## Mouse liver neutral lipids 24 hours after a single 1% carbon tetrachloride injection versus olive oil

Carbon tetrachloride (CCl4) is metabolised in the liver to free radicals that peroxidise membrane lipids and cause acute hepatocyte necrosis. Here, male mice received olive oil injections for four weeks and then a single intraperitoneal dose of 1% CCl4 in olive oil in place of the last vehicle injection. Controls received olive oil throughout. Livers were collected 24 hours later for positive-mode targeted lipidomics.

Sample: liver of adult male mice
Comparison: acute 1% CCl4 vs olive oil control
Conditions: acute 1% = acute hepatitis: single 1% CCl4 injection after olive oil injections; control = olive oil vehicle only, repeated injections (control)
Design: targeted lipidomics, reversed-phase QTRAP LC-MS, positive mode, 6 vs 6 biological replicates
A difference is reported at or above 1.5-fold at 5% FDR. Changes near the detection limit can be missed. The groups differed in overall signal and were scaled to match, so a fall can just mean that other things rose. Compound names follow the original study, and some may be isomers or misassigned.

Of 557 compounds compared, none was higher and 5 lower in “acute 1%” than in “control”.

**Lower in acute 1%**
TG 16:0_36:6 | 2.3×
TG 18:3_36:5 | 2.2×
TG 18:3_34:2 | 1.8×
TG 16:0_36:5 | 1.8×
TG 20:4_36:5 | 1.7×

All the lipids that pass the test are decreases in highly unsaturated triacylglycerols, such as TG 16:0_36:6 and TG 18:3_36:5. These are the species most exposed to lipid peroxidation.